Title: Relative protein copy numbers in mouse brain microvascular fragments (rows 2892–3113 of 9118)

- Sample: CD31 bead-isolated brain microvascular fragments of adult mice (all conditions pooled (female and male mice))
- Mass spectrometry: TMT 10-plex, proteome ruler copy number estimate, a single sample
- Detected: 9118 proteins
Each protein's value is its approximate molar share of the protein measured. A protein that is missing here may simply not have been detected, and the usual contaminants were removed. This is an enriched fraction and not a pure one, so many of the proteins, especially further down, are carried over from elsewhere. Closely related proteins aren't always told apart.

- Aldh3b1 (Aldehyde dehydrogenase family 3 member B1); 29 ppm, annotated in: cell membrane
- Uck1 (uridine-cytidine kinase 1); 29 ppm
- Gabarapl1 (Gamma-aminobutyric acid receptor-associated protein-like 1); 29 ppm, annotated in: cytoplasmic vesicle and autophagosome
- Pacsin2 (protein kinase C and casein kinase substrate in neurons 2); 29 ppm
- Rhod (Rho-related GTP-binding protein RhoD); 29 ppm, annotated in: cell membrane and early endosome
- Agl (amylo-1,6-glucosidase, 4-alpha-glucanotransferase); 29 ppm
- Thoc1 (THO complex subunit 1); 29 ppm, annotated in: nucleus and nucleoplasm
- Rell1 (RELT-like protein 1); 29 ppm, annotated in: cell membrane
- Ncbp1 (Nuclear cap-binding protein subunit 1); 29 ppm, annotated in: nucleus and cytoplasm
- Serpina3k (serine (or cysteine) peptidase inhibitor, clade A, member 3K); 29 ppm
- Tbc1d15 (TBC1 domain family member 15); 29 ppm, annotated in: cytoplasm
- Emg1 (Ribosomal RNA small subunit methyltransferase NEP1); 29 ppm, annotated in: nucleus and nucleolus
- Ints14 (Integrator complex subunit 14); 29 ppm, annotated in: nucleus
- Ipo9 (importin 9); 29 ppm
- Pip5k1c (Phosphatidylinositol 4-phosphate 5-kinase type-1 gamma); 29 ppm, annotated in: cell membrane and endomembrane system
- Inf2 (inverted formin, FH2 and WH2 domain containing); 29 ppm
- Pcyt2 (phosphate cytidylyltransferase 2, ethanolamine); 29 ppm
- Serpina1b (Alpha-1-antitrypsin 1-2); 29 ppm, annotated in: secreted
- Abcf1 (ATP-binding cassette sub-family F member 1); 29 ppm, annotated in: cytoplasm and nucleus
- Daam1 (Disheveled-associated activator of morphogenesis 1); 29 ppm, annotated in: cytoplasm and cytoskeleton
- Macrod1 (ADP-ribose glycohydrolase MACROD1); 29 ppm, annotated in: nucleus
- Ppp1r21 (Protein phosphatase 1 regulatory subunit 21); 29 ppm, annotated in: early endosome
- Sp110 (Sp110 nuclear body protein); 29 ppm, annotated in: nucleus
- Degs1 (Sphingolipid delta(4)-desaturase DES1); 29 ppm, annotated in: mitochondrion and endoplasmic reticulum
- Zap70 (Tyrosine-protein kinase ZAP-70); 29 ppm, annotated in: cytoplasm and cell membrane
- Nhsl1 (NHS-like 1); 29 ppm
- Cul4b (cullin 4B); 29 ppm
- Trp53rka (transformation related protein 53 regulating kinase A); 29 ppm
- Map2k4 (Dual specificity mitogen-activated protein kinase kinase 4); 29 ppm, annotated in: cytoplasm and nucleus
- Gpsm3 (G-protein-signaling modulator 3); 29 ppm, annotated in: cytoplasm
- Rab43 (Ras-related protein Rab-43); 29 ppm, annotated in: cytoplasmic vesicle and phagosome
- Clec16a (Protein CLEC16A); 29 ppm, annotated in: endosome membrane and lysosome
- Ccnyl1 (Cyclin-Y-like protein 1); 29 ppm, annotated in: cell membrane
- Txndc5 (thioredoxin domain containing 5); 29 ppm
- Cpsf2 (Cleavage and polyadenylation specificity factor subunit 2); 29 ppm, annotated in: nucleus
- Ric8a (Chaperone Ric-8A); 29 ppm, annotated in: cytoplasm and cell cortex
- Gnpnat1 (glucosamine-phosphate N-acetyltransferase 1); 28 ppm
- BC031181 (UPF0729 protein C18orf32 homolog); 28 ppm, annotated in: endoplasmic reticulum and lipid droplet
- C1qa (Complement C1q subcomponent subunit A); 28 ppm, annotated in: secreted and cell surface
- Slc1a1 (Excitatory amino acid transporter 3); 28 ppm, annotated in: cell membrane and apical cell membrane
- Ik (IK cytokine); 28 ppm
- Pip4k2b (Phosphatidylinositol 5-phosphate 4-kinase type-2 beta); 28 ppm, annotated in: endoplasmic reticulum and cell membrane
- Dglucy (D-glutamate cyclase, mitochondrial); 28 ppm, annotated in: mitochondrion
- Cox7a2l (Cytochrome c oxidase subunit 7A2-like, mitochondrial); 28 ppm, annotated in: mitochondrion
- Fam114a1 (Protein Noxp20); 28 ppm, annotated in: cytoplasm
- Phldb2 (Pleckstrin homology-like domain family B member 2); 28 ppm, annotated in: cytoplasm and membrane
- Arhgef2 (Rho guanine nucleotide exchange factor 2); 28 ppm, annotated in: cytoplasm and cytoskeleton
- Dgke (Diacylglycerol kinase epsilon); 28 ppm, annotated in: membrane and cytoplasm
- Arfip2 (ADP-ribosylation factor interacting protein 2); 28 ppm
- Utp23 (rRNA-processing protein UTP23 homolog); 28 ppm, annotated in: nucleus and nucleolus
- Pten (Phosphatidylinositol 3,4,5-trisphosphate 3-phosphatase and dual-specificity protein phosphatase PTEN); 28 ppm, annotated in: cytoplasm and nucleus
- Ndufa5 (NADH dehydrogenase [ubiquinone] 1 alpha subcomplex subunit 5); 28 ppm, annotated in: mitochondrion
- Pacs1 (Phosphofurin acidic cluster sorting protein 1); 28 ppm, annotated in: Golgi
- Pitrm1 (Presequence protease, mitochondrial); 28 ppm, annotated in: mitochondrion
- Tssc4 (tumor-suppressing subchromosomal transferable fragment 4); 28 ppm
- Ubxn4 (UBX domain protein 4); 28 ppm
- Vdac2 (Non-selective voltage-gated ion channel VDAC2); 28 ppm, annotated in: mitochondrion and membrane
- Arhgap42 (Rho GTPase-activating protein 42); 28 ppm
- Syap1 (Synapse-associated protein 1); 28 ppm, annotated in: cytoplasm and perinuclear region
- Rsl1d1 (Ribosomal L1 domain-containing protein 1); 28 ppm, annotated in: nucleus and nucleolus
- Chn2 (chimerin 2); 28 ppm
- Metap2 (methionine aminopeptidase 2); 28 ppm
- Hapln1 (Hyaluronan and proteoglycan link protein 1); 28 ppm, annotated in: secreted and extracellular space
- Tsr2 (TSR2 20S rRNA accumulation); 28 ppm
- Fyco1 (FYVE and coiled-coil domain-containing protein 1); 28 ppm, annotated in: cytoplasmic vesicle and autophagosome
- Rpl9 (Large ribosomal subunit protein uL6); 28 ppm, annotated in: cytoplasm
- Dock1 (Dedicator of cytokinesis protein 1); 28 ppm, annotated in: cytoplasm and membrane
- Zranb2 (zinc finger, RAN-binding domain containing 2); 28 ppm
- Tspan2 (tetraspanin 2); 28 ppm
- Uba7 (Ubiquitin-like modifier-activating enzyme 7); 28 ppm, annotated in: cytoplasm and nucleus
- Ppcs (Phosphopantothenate--cysteine ligase); 28 ppm
- Bckdha (branched chain ketoacid dehydrogenase E1, alpha polypeptide); 28 ppm
- Pacsin3 (Protein kinase C and casein kinase II substrate protein 3); 28 ppm, annotated in: cytoplasm and cell membrane
- Dhx9 (DEAH (Asp-Glu-Ala-His) box polypeptide 9); 28 ppm
- Gns (N-acetylglucosamine-6-sulfatase); 28 ppm, annotated in: lysosome
- Wasl (Actin nucleation-promoting factor WASL); 28 ppm, annotated in: cytoplasm and cytoskeleton
- Nubpl (Iron-sulfur cluster transfer protein NUBPL); 28 ppm, annotated in: mitochondrion
- U2surp (U2 snRNP-associated SURP motif-containing protein); 28 ppm, annotated in: nucleus
- Rab3d (Ras-related protein Rab-3D); 28 ppm, annotated in: cell membrane
- Mtpap (Poly(A) RNA polymerase, mitochondrial); 28 ppm, annotated in: cytoplasm and mitochondrion
- Dnmt1 (DNA (cytosine-5)-methyltransferase 1); 28 ppm, annotated in: nucleus and cytoplasm
- Acss3 (Acyl-CoA synthetase short-chain family member 3, mitochondrial); 27 ppm, annotated in: mitochondrion
- Tspan15 (Tetraspanin-15); 27 ppm, annotated in: cell membrane and late endosome membrane
- Ptpn9 (Tyrosine-protein phosphatase non-receptor type 9); 27 ppm, annotated in: cytoplasm
- Gypc (glycophorin C); 27 ppm
- Ece1 (Endothelin-converting enzyme 1); 27 ppm, annotated in: cell membrane
- Apaf1 (Apoptotic protease-activating factor 1); 27 ppm, annotated in: cytoplasm
- Entpd5 (Ectonucleoside triphosphate diphosphohydrolase 5); 27 ppm, annotated in: endoplasmic reticulum and secreted
- Maea (E3 ubiquitin-protein transferase MAEA); 27 ppm, annotated in: cytoplasm and nucleus
- Nfya (nuclear transcription factor-Y alpha); 27 ppm
- Cracr2b (EF-hand calcium-binding domain-containing protein 4A); 27 ppm
- Ttc38 (Tetratricopeptide repeat protein 38); 27 ppm
- Nck2 (Cytoplasmic protein NCK2); 27 ppm, annotated in: cytoplasm and endoplasmic reticulum
- Vps53 (Vacuolar protein sorting-associated protein 53 homolog); 27 ppm, annotated in: Golgi and endosome membrane
- Layn (Layilin); 27 ppm, annotated in: membrane
- Mpp7 (membrane protein, palmitoylated 7 (MAGUK p55 subfamily member 7)); 27 ppm
- Rpusd2 (Pseudouridylate synthase RPUSD2); 27 ppm
- Polb (DNA polymerase beta); 27 ppm, annotated in: nucleus and cytoplasm
- Hspg2 (perlecan (heparan sulfate proteoglycan 2)); 27 ppm
- Bcas2 (Pre-mRNA-splicing factor SPF27); 27 ppm, annotated in: nucleus and nucleolus
- Cdk9 (Cyclin-dependent kinase 9); 27 ppm, annotated in: nucleus and cytoplasm
- Gch1 (GTP cyclohydrolase 1); 27 ppm, annotated in: cytoplasm and nucleus
- Dr1 (Protein Dr1); 27 ppm, annotated in: nucleus
- Pkig (protein kinase inhibitor, gamma); 27 ppm
- Ppm1h (Protein phosphatase 1H); 27 ppm, annotated in: nucleus and cytoplasm
- Fhl5 (Four and a half LIM domains protein 5); 27 ppm, annotated in: nucleus
- Isca1 (Iron-sulfur cluster assembly 1 homolog, mitochondrial); 27 ppm, annotated in: mitochondrion
- Ncstn (Nicastrin); 27 ppm, annotated in: membrane and cytoplasmic vesicle membrane
- Akap8 (A-kinase anchor protein 8); 27 ppm, annotated in: nucleus and nucleolus
- Chmp5 (Charged multivesicular body protein 5); 27 ppm, annotated in: cytoplasm and cytosol
- Arhgef6 (Rho guanine nucleotide exchange factor 6); 27 ppm, annotated in: cell projection and lamellipodium
- Ufl1 (E3 UFM1-protein ligase 1); 27 ppm, annotated in: endoplasmic reticulum and cytoplasm
- Eefsec (Selenocysteine-specific elongation factor); 27 ppm, annotated in: cytoplasm and nucleus
- Nfkb1 (Nuclear factor NF-kappa-B p105 subunit); 27 ppm, annotated in: cytoplasm and nucleus
- Mrps11 (mitochondrial ribosomal protein S11); 27 ppm
- Wls (Protein wntless homolog); 27 ppm, annotated in: Golgi and cytoplasmic vesicle membrane
- Trappc12 (Trafficking protein particle complex subunit 12); 27 ppm, annotated in: endoplasmic reticulum and nucleus
- Cdipt (CDP-diacylglycerol--inositol 3-phosphatidyltransferase); 27 ppm, annotated in: endoplasmic reticulum and cell membrane
- Rmdn3 (Regulator of microtubule dynamics protein 3); 27 ppm, annotated in: mitochondrion and cytoplasm
- Usp10 (Ubiquitin carboxyl-terminal hydrolase 10); 27 ppm, annotated in: cytoplasm and nucleus
- Shroom1 (Protein Shroom1); 27 ppm, annotated in: cytoplasm and cytoskeleton
- Asap2 (ArfGAP with SH3 domain, ankyrin repeat and PH domain 2); 27 ppm
- Ago1 (Protein argonaute-1); 27 ppm, annotated in: cytoplasm and p-body
- Ccar1 (Cell division cycle and apoptosis regulator protein 1); 27 ppm, annotated in: cytoplasm and perinuclear region
- Abcf2 (ATP-binding cassette sub-family F member 2); 27 ppm
- Sash3 (SAM and SH3 domain-containing protein 3); 27 ppm
- Prpf8 (Pre-mRNA-processing-splicing factor 8); 27 ppm, annotated in: nucleus
- Appl2 (DCC-interacting protein 13-beta); 27 ppm, annotated in: early endosome membrane and nucleus
- Pomt1 (Protein O-mannosyl-transferase 1); 27 ppm, annotated in: endoplasmic reticulum
- Mylk2 (Myosin light chain kinase 2, skeletal/cardiac muscle); 27 ppm, annotated in: cytoplasm
- Ocrl (Inositol polyphosphate 5-phosphatase OCRL); 27 ppm, annotated in: cytoplasmic vesicle and phagosome membrane
- Pecr (peroxisomal trans-2-enoyl-CoA reductase); 27 ppm
- Plin4 (perilipin 4); 27 ppm
- Igkc (immunoglobulin kappa constant); 27 ppm
- Thoc6 (THO complex 6); 27 ppm
- Rilpl1 (RILP-like protein 1); 27 ppm, annotated in: cytoplasm and cytosol
- Nmt2 (N-myristoyltransferase 2); 27 ppm
- Surf1 (surfeit gene 1); 27 ppm
- Selenoh (Selenoprotein H); 27 ppm
- Rps6ka4 (Ribosomal protein S6 kinase alpha-4); 27 ppm, annotated in: nucleus
- Prkca (protein kinase C, alpha); 27 ppm
- Pml (Protein PML); 27 ppm, annotated in: nucleus and nucleoplasm
- Aif1l (Allograft inflammatory factor 1-like); 26 ppm, annotated in: cytoplasm and cytoskeleton
- Ndufb6 (NADH:ubiquinone oxidoreductase subunit B6); 26 ppm
- Tgfbr2 (TGF-beta receptor type-2); 26 ppm, annotated in: cell membrane and membrane raft
- Tmpo (Lamina-associated polypeptide 2, isoforms alpha/zeta); 26 ppm, annotated in: nucleus and chromosome
- Akap5 (A-kinase anchor protein 5); 26 ppm, annotated in: postsynaptic recycling endosome membrane and cell projection
- Pkp4 (Plakophilin-4); 26 ppm, annotated in: cell junction and desmosome
- Lonp2 (Lon protease homolog 2, peroxisomal); 26 ppm, annotated in: peroxisome
- Colgalt2 (Procollagen galactosyltransferase 2); 26 ppm, annotated in: endoplasmic reticulum
- Tln2 (talin 2); 26 ppm
- Trappc5 (Trafficking protein particle complex subunit 5); 26 ppm, annotated in: Golgi and endoplasmic reticulum
- Nkiras2 (NF-kappa-B inhibitor-interacting Ras-like protein 2); 26 ppm, annotated in: cytoplasm
- Nxn (Nucleoredoxin); 26 ppm, annotated in: cytoplasm and cytosol
- Rgcc (Regulator of cell cycle RGCC); 26 ppm, annotated in: cytoplasm and nucleus
- Ccs (copper chaperone for superoxide dismutase); 26 ppm
- Itgam (integrin alpha M); 26 ppm
- Ppat (Amidophosphoribosyltransferase); 26 ppm
- Slc16a4 (Monocarboxylate transporter 5); 26 ppm, annotated in: cell membrane
- Rybp (RING1 and YY1-binding protein); 26 ppm, annotated in: nucleus and cytoplasm
- Strn4 (Striatin-4); 26 ppm, annotated in: cytoplasm and membrane
- Dtx3l (E3 ubiquitin-protein ligase DTX3L); 26 ppm, annotated in: cytoplasm and nucleus
- Snap29 (Synaptosomal-associated protein 29); 26 ppm, annotated in: cytoplasm and Golgi
- Mertk (Tyrosine-protein kinase Mer); 26 ppm, annotated in: cell membrane
- Agap1 (ArfGAP with GTPase domain, ankyrin repeat and PH domain 1); 26 ppm
- Cstf1 (Cleavage stimulation factor subunit 1); 26 ppm, annotated in: nucleus
- Chmp1b1 (Charged multivesicular body protein 1B1); 26 ppm, annotated in: cytoplasm and cytosol
- Cdc23 (CDC23 cell division cycle 23); 26 ppm
- Tra2a (transformer 2 alpha); 26 ppm
- Fam107b (Protein FAM107B); 26 ppm
- Eif5b (Eukaryotic translation initiation factor 5B); 26 ppm, annotated in: cytoplasm
- Rabl6 (Rab-like protein 6); 26 ppm, annotated in: nucleus and cytoplasm
- Rpl22l1 (Ribosomal protein eL22-like 1); 26 ppm
- Gnpda1 (Glucosamine-6-phosphate deaminase 1); 26 ppm, annotated in: cytoplasm
- Foxo3 (Forkhead box protein O3); 26 ppm, annotated in: cytoplasm and cytosol
- Emcn (Endomucin); 26 ppm, annotated in: membrane
- Mmab (methylmalonic aciduria (cobalamin deficiency) cblB type homolog (human)); 26 ppm
- Itga5 (Integrin alpha-5); 26 ppm, annotated in: cell membrane and cell junction
- Klc4 (Kinesin light chain 4); 26 ppm, annotated in: cytoplasm and cytoskeleton
- Unc45a (Protein unc-45 homolog A); 26 ppm, annotated in: cytoplasm and perinuclear region
- Rnf13 (ring finger protein 13); 26 ppm
- Pdpr (Pyruvate dehydrogenase phosphatase regulatory subunit, mitochondrial); 26 ppm, annotated in: mitochondrion
- Pabpc4 (poly(A) binding protein, cytoplasmic 4); 26 ppm
- Tmed3 (Transmembrane emp24 domain-containing protein 3); 26 ppm, annotated in: endoplasmic reticulum and Golgi
- Diras2 (GTP-binding protein Di-Ras2); 26 ppm, annotated in: cell membrane
- Chid1 (Chitinase domain-containing protein 1); 26 ppm, annotated in: secreted and lysosome
- Pgam5 (Serine/threonine-protein phosphatase PGAM5, mitochondrial); 26 ppm, annotated in: mitochondrion
- Slc6a6 (Sodium- and chloride-dependent taurine transporter); 26 ppm, annotated in: cell membrane
- Nop16 (Nucleolar protein 16); 26 ppm, annotated in: nucleus and nucleolus
- Vps33a (Vacuolar protein sorting-associated protein 33A); 26 ppm, annotated in: cytoplasmic vesicle and late endosome membrane
- Nup50 (Nuclear pore complex protein Nup50); 26 ppm, annotated in: nucleus and nuclear pore complex
- Atg5 (Autophagy protein 5); 26 ppm, annotated in: cytoplasm and preautophagosomal structure membrane
- Gdap1l1 (ganglioside-induced differentiation-associated protein 1-like 1); 26 ppm
- Ufsp2 (Ufm1-specific protease 2); 26 ppm, annotated in: endoplasmic reticulum and cytoplasm
- Me3 (NADP-dependent malic enzyme, mitochondrial); 26 ppm, annotated in: mitochondrion
- Chmp4b (Charged multivesicular body protein 4b); 26 ppm, annotated in: cytoplasm and cytosol
- Cnot7 (CCR4-NOT transcription complex subunit 7); 26 ppm, annotated in: nucleus and cytoplasm
- Slc4a1 (Band 3 anion transport protein); 26 ppm, annotated in: cell membrane and basolateral cell membrane
- Gsdmd (Gasdermin-D); 26 ppm, annotated in: cytoplasm and cytosol
- Cdk17 (Cyclin-dependent kinase 17); 26 ppm
- Mrc1 (Macrophage mannose receptor 1); 26 ppm, annotated in: endosome membrane and cell membrane
- Nolc1 (nucleolar and coiled-body phosphoprotein 1); 26 ppm
- Praf2 (PRA1 family protein 2); 26 ppm, annotated in: endosome membrane
- Sv2a (Synaptic vesicle glycoprotein 2A); 26 ppm, annotated in: presynapse and cytoplasmic vesicle
- Cpne5 (Copine-5); 26 ppm, annotated in: perikaryon and cell projection
- Fbxl20 (F-box and leucine-rich repeat protein 20); 25 ppm
- Slc12a7 (Solute carrier family 12 member 7); 25 ppm, annotated in: cell membrane
- Prpf3 (U4/U6 small nuclear ribonucleoprotein Prp3); 25 ppm, annotated in: nucleus
- Mrps34 (Small ribosomal subunit protein mS34); 25 ppm, annotated in: mitochondrion
- Nras (neuroblastoma ras oncogene); 25 ppm
- Shank3 (SH3 and multiple ankyrin repeat domains protein 3); 25 ppm, annotated in: cytoplasm and synapse
- Cmtr1 (Cap-specific mRNA (nucleoside-2'-O-)-methyltransferase 1); 25 ppm, annotated in: nucleus
- Ogdhl (oxoglutarate dehydrogenase-like); 25 ppm
- Alox12 (Polyunsaturated fatty acid lipoxygenase ALOX12); 25 ppm, annotated in: cytoplasm and cytosol
- Acin1 (Apoptotic chromatin condensation inducer in the nucleus); 25 ppm, annotated in: nucleus and nucleoplasm
- Naaa (N-acylethanolamine acid amidase); 25 ppm
- Git2; 25 ppm
- Ctps1 (CTP synthase 1); 25 ppm, annotated in: cytoplasm and cytosol
- Itga3 (Integrin alpha-3); 25 ppm, annotated in: cell membrane and cell projection
- 2210016L21Rik (RIKEN cDNA 2210016L21 gene); 25 ppm
- Slc25a23 (Mitochondrial adenyl nucleotide antiporter SLC25A23); 25 ppm, annotated in: mitochondrion
- Hmbs (Porphobilinogen deaminase); 25 ppm, annotated in: cytoplasm and cytosol